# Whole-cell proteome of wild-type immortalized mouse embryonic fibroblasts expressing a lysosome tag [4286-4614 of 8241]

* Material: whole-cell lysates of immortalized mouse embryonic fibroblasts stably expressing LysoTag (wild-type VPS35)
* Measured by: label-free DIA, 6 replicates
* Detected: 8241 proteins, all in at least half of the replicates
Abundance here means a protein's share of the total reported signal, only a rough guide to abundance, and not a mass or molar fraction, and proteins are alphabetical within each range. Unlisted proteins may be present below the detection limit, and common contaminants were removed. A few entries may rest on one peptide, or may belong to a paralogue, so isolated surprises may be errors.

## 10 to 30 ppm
* Abcb1b/Abcb4/Abcb1a
* Abcb6
* Abl1/Abl2
* Abraxas1
* Acbd6
* Acox3
* Acsf3
* Adat3
* Adgrl1/Adgrl2
* Adprs
* Ago1
* Agpat5
* Ak4
* Ak6
* Alcam
* Ank3/Ank2
* Ankrd27
* Arfgef2/Arfgef1
* Arhgap24
* Arhgef18
* Asb6
* Atp13a3
* Atp2c1
* Atp6v1d
* Atpaf1
* Atrn
* B3galt6
* Baz1a
* Bcar1
* Bckdhb
* Bcl10
* Bcs1l
* Becn1
* Bicra
* Btd
* Cant1
* Casc3
* Casp7
* Cbll1
* Ccdc137
* Ccdc43
* Ccdc88a
* Cda
* Cdc123
* Cdc42se2
* Cdh3
* Cep170b
* Chm
* Chpf
* Chpt1
* Cit
* Clk3
* Cln5
* Clp1
* Coasy
* Cog2
* Creg1
* Ctcf
* Ctns
* Ctu2
* Cx3cl1
* Cyld
* Cyp39a1
* Dab2ip
* Ddx31
* Ddx41
* Dhrs9
* Diaph2
* Dip2b
* Dnaaf10
* Dnah12
* Dohh
* Dpp9
* Dsn1
* Dsp
* Dvl1/Dvl2/Dvl3
* Eaf1
* Ecsit
* Eefsec
* Efnb2
* Elovl5
* Emb
* Eml1/Eml4/Eml5
* Eml2
* Ep300/Crebbp
* Epn1
* Epn2
* Eral1
* Exoc5
* Ezh2
* Fam76a
* Fam83h
* Fcho2
* Fdxr
* Fgfr1op2
* Flvcr1
* Fn3krp
* Foxk2
* Fsip2
* Galc
* Galnt13
* Galnt4/Galnt2
* Gas2l3
* Gatd1
* Gcc2
* Gfer
* Gk
* Gnl3l
* Gpd1l
* Gphn
* Gstt1
* Gtf2e1
* Gtf2e2
* Gtse1
* Guf1
* Hdhd2
* Heatr5b
* Herc4
* Hip1r
* Hira
* Hsdl2
* Hspbap1
* Htt
* Ift25
* Impdh1
* Ints10
* Ints6
* Irf3
* Irs1
* Isca1
* Itfg1
* Ivns1abp
* Jcad
* Kdelr3
* Kif20b
* Klc3/Klc4
* Klf13
* Kti12
* Loxl4
* Lpcat1
* Lrrc57
* LRWD1
* Lsm14b
* Lyn
* Maea
* Mafk
* Maged1
* Maip1
* Man1b1
* Max
* Mcm3ap
* Meaf6
* Med14
* Med18
* Med23
* Med24
* Men1
* Mettl21A
* Mettl9
* Mlf2
* Mmab
* Mmp2
* Mpp7
* Mrpl2
* Mrpl20
* Mrpl35
* Mrpl42
* Mrpl57
* Mrps12
* Mrtfa
* Mtmr3
* Mtres1
* Myo6
* Mzt2
* Naa20
* Ncor1
* Nelfcd
* Nemp1
* Nf1
* Nfkb1
* Nfyc
* Ngly1
* Nktr
* Nqo1
* Nr3c1
* Nsun5
* Nt5m
* Ntmt1
* Nudt14
* Nudt3
* Nuf2
* Ocrl
* Osbpl3
* Ovca2
* Pals1
* Pals2
* Pbx1
* Pdcd2
* Pdcl
* Pdk2
* Pea15
* Pecr
* Pex5
* Phf10
* Phf2
* Pik3r1
* Pinx1
* Plcd3
* Plekhh2
* Polb
* Polr2f
* Pomk
* Ppil2
* Prepl
* Prkab1
* Prkcd
* Prrx2
* Psmb9
* Psme3ip1
* Psmg2
* Psmg3
* Ptgr2
* Ptprs
* Pycr1
* Qrsl1
* Qsox2
* Qtrt2
* Rab6b
* Rabggta
* Rabl6
* Rcor3/Rcor1
* Rdh13
* Relch
* Rell1
* Resf1
* Rft1
* Rfx1
* Rhot2
* Rnf121
* Rnf13
* Rpp40
* Rps6kb1
* Rptor
* Rtf2
* Saraf
* Sars2
* Scarb1
* Sde2
* Sema3a
* Serpinf1
* Setd1a
* Setdb1
* Sfrp2
* Sipa1l1
* Slbp
* Slc30a4
* Slc35f6
* Slc38a10
* Slc4a2
* Slc4a7
* Smap2
* Smarcad1
* Smarcd3
* Smg1
* Smoc2
* Smyd3
* Snap29
* Spin1
* Stat5b
* Stim2
* Stk38l
* Svil
* Syf2
* Syngr3
* Synj2
* Syvn1
* Tacc3
* Tbcel
* Tcf20
* Tent2
* Tgfbr3
* Tgtp2/Tgtp1
* Timm21
* Tm7sf3
* Tmem106a
* Tmem131
* Tmf1
* Tnfrsf10b
* Toe1
* Tpst2
* Trappc13
* Trim3
* Ttc27
* Tti2
* Tubgcp6
* Tulp3
* Txn2
* Txnip
* Tyw1
* Ube2c
* Ube2g2
* Ube4a
* Ubr1
* Ubxn7
* Usp46/Usp12
* Usp48
* Utp23
* Uxs1
* Vcan
* Vps18
* Vps28
* Vps41
* Vps51
* Vti1a
* Wac
* Wdr45b
* Wdr62
* Wdr91
* Wfs1
* Wipf1
* Wwc2
* Wwp1/Itch/Wwp2
* Xpo6
* Zeb1
* Zfx
* Znf280c
* Znfx1
* Znhit6
* Zwint